## Chlorocebus sabaeus CLUH – Clustered mitochondria protein homolog

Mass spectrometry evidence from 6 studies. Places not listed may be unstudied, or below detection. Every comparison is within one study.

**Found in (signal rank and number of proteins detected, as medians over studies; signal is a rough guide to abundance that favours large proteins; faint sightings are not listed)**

COS-7 cells	rank 1100 of 7900 (1 study)
Vero E6 cells (Chlorocebus sabaeus with Severe acute respiratory syndrome coronavirus 2)	rank 1500 of 4300 (5 studies, 250 to 2800)
Vero E6 cells	rank 2500 of 5100 (2 studies, 2200 to 2800)